**SERPINB1, Leukocyte elastase inhibitor, Equus caballus [P05619]**

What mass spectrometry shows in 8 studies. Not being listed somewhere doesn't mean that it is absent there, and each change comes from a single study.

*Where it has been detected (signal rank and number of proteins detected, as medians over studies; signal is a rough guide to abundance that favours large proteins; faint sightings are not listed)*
  left atrium | #230 of 3100 (3 studies, 230 to 490)
  right atrium | #360 of 3900 (2 studies, 280 to 450)
  myofibroblasts | #560 of 3200 (1 study)
  articular cartilage | #570 of 3000 (1 study)
  right ventricle | #710 of 4600 (1 study)
  endometrium | #490 of 2000 (1 study)
  left ventricle | #790 of 3600 (2 studies, 500 to 1100)
  deep digital flexor tendon | #1400 of 3900 (1 study)
  common digital extensor tendon | #1400 of 3800 (1 study)
  superficial digital flexor tendon | #1500 of 4600 (1 study)

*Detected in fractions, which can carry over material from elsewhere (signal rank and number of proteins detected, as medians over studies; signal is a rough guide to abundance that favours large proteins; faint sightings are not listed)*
  blood plasma, depleted of abundant proteins | #200 of 930 (1 study)